# Macaca fascicularis YWHAB, 14-3-3 protein beta/alpha [Q4R572]

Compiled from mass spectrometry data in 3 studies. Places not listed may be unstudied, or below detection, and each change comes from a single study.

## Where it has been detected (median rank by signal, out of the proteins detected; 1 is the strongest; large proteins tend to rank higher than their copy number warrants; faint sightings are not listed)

  cerebral cortex [rank 150 of 5300 (1 study)]
  spinal cord [rank 230 of 5200 (1 study)]
  liver [rank 810 of 4300 (1 study)]

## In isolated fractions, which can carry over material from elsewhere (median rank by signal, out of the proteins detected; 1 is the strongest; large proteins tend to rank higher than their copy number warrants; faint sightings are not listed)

  cerebral cortex, synaptosomes [rank 93 of 7900 (1 study)]